== GLYCTK (Glycerate kinase), Sus scrofa ==

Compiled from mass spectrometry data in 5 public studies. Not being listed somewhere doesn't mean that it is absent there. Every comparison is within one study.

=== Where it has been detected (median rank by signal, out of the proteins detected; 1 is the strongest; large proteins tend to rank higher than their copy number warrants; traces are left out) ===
* liver; #550 of 3700 (2 studies, 440 to 670)
* kidney; #1400 of 3300 (1 study)
* pancreas; #2000 of 6500 (2 studies, 1900 to 2100)